# UBA2 (SUMO-activating enzyme subunit 2), Equus caballus

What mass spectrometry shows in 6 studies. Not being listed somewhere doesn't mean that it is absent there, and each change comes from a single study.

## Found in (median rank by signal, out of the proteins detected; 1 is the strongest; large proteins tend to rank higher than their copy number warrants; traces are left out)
- myofibroblasts — rank 840 of 3200 (1 study)
- endometrium — rank 760 of 2000 (1 study)
- articular cartilage — rank 1300 of 3000 (1 study)
- common digital extensor tendon — rank 1700 of 3800 (1 study)
- superficial digital flexor tendon — rank 1900 of 4600 (1 study)
- deep digital flexor tendon — rank 1800 of 3900 (1 study)
- right atrium — rank 2500 of 4800 (1 study)
- left atrium — rank 2400 of 3800 (2 studies, 2100 to 2700)
- right ventricle — rank 2700 of 4600 (1 study)
- left ventricle — rank 2800 of 4500 (1 study)